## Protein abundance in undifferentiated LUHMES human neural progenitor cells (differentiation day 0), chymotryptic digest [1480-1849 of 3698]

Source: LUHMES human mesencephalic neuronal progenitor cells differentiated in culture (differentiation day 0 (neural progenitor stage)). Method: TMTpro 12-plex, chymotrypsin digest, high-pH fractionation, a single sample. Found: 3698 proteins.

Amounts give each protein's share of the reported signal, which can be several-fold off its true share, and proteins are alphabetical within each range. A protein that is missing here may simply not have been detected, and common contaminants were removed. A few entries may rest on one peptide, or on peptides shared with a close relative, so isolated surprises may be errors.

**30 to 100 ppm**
AASS
ABHD10
ABT1
ACSL4
ACTN1
AGFG1
AK3
AK6
AKR7A2
AKT1
ALDH16A1
ALDH3A2
ALDH4A1
ANXA5
AP1M1
ARFGAP1
ARID1A
ARMT1
ARPC5
ARRB1
ASCC3
ATP1A1
ATP1B1
ATP2B1
ATP5F1E
ATP5MF
AUP1
BAZ1A
BCKDHA
BCKDHB
BOLA2
BPHL
BPNT1
BYSL
C11orf54
C12orf57
CAB39
CALM3
CAMKV
CAPN2
CBX1
CCDC124
CD276
CDC16
CDC40
CDC73
CDIPT
CDK11B
CDK5
CFAP20
CFAP298
CHCHD6
CHD1
CHMP1A
CISD1
CLPP
CLPX
CLTCL1
COPS4
COX5B
CPSF1
CPSF3
CPSF6
CPT2
CRIP2
CSNK1A1
CSNK1E
CSTB
CTBP1
CTNNA1
CTNNBL1
CTSA
DBI
DCTN3
DCTN4
DDAH2
DDX52
DFFA
DHX30
DLST
DNAJA3
DNAJC11
DNAJC9
DNMT1
DNTTIP2
DOCK7
DPF2
DR1
DYNLL1
DYNLRB1
DYNLT1
EDC4
EHD1
EIF1
EIF2AK2
EIF2B1
ELAVL2
EMC2
EPB41
EXOSC10
EXOSC2
EXOSC9
FAM162A
FAR1
FCF1
FKBP2
FMR1
FNBP1L
FTO
FXR2
GABARAPL2
GALNT2
GAMT
GATAD2A
GBA1
GCSH
GET3
GGCT
GLDC
GLG1
GLS
GMPR2
GNB4
GNPDA1
GOLT1B
GORASP2
GRPEL1
GSK3A
GSTM3
GSTT2B
GTF2A1
GTF3C2
H2BC26
HDAC1
HELLS
HGS
HIBADH
HM13
HNRNPCL1
HSDL1
HSPA14
HTT
HUWE1
IDH3B
IFNA7
ILKAP
ILVBL
IMP4
IPO9
IQGAP1
IRF2BPL
ITPA
KDM1A
KPNA1
KRI1
KRR1
LAMC3
LAMP1
LANCL1
LARP4
LGR5
LIPA
LRPAP1
LRRC40
LSM14B
LSM2
LSM6
LTV1
LUC7L
LYAR
MAD2L1
MAP10
MAPK1
MCCC2
MCRIP2
ME1
METTL3
MGST3
MICOS13
MLLT11
MMUT
MPHOSPH6
MRPL1
MRPL11
MRPL15
MRPL23
MRPL28
MRPL39
MRPL4
MRPL47
MRPL49
MRPL51
MRPL53
MRPS10
MRPS31
MRPS34
MRPS5
MT-ATP6
MT-CO3
MTA1
MTDH
MYEF2
MYO18A
NACA2
NCALD
NCKAP1
NDUFB1
NDUFS6
NEFH
NELFB
NFXL1
NHP2
NOB1
NOL10
NOL9
NOVA2
NRDC
NT5C2
NTPCR
NUBP1
NUCB1
NUDT11
NUP214
NXF1
OGT
OSBP
OSBPL8
PAIP1
PAPOLA
PBDC1
PBRM1
PCCB
PCYOX1
PEF1
PFDN2
PFKL
PGM3
PGRMC1
PHF5A
PHF6
PHIP
PITPNB
PITRM1
PMAIP1
PNN
POLR2J
POLR2L
PPP1R14B
PPP1R7
PRKACA
PRP4K
PRPF38A
PRPF6
PRRC1
PSMD9
PSMG4
PSPH
PTPN1
PUM1
PYCR1
QDPR
QKI
RAB21
RAB35
RAB3A
RAB6A
RAMAC
RANBP3
RBBP5
RBM10
RBM22
RBM25
RBM26
RBM28
RHOT2
RHPN1
RIDA
RIOX2
RNF113A
RPF2
RPRD1B
RPS20
RPS26
RSRC2
RTN1
RUFY3
S100A13
SAP18
SCFD1
SCP2
SEC24C
SEC61G
SEC63
SEM1
SEPTIN6
SF3A2
SLC25A11
SLC25A22
SLC25A25
SLC27A4
SLC38A1
SMARCD1
SNRNP27
SNRPB
SNX6
SPTLC1
SRPRA
SRPRB
SSR2
SSR3
STAM
STK26
SUPT6H
SUPV3L1
SURF4
SYAP1
SYF2
TBC1D15
TCOF1
TERF2IP
TEX10
TFB2M
THOC1
THOC6
TIMM8A
TIMM9
TJP1
TKFC
TM9SF4
TMED5
TMED7
TMEM30A
TMEM33
TMEM43
TMX2
TOMM20
TOMM6
TPM1
TRA2A
TRIM2
TRIP13
TRNT1
TSPO
TTC19
TUBB6
TXNL4A
UBE2D3
UBE2G2
UBE2V2
UBE3A
UCK2
UHRF1
USP13
USP9X
UTP14A
UTP4
VAPB
WDR46
YKT6
YLPM1
YME1L1
ZC3H11B
ZC3H14
ZFR
ZMAT2
ZMPSTE24
ZNF107
ZNF540
ZNF638
ZRANB2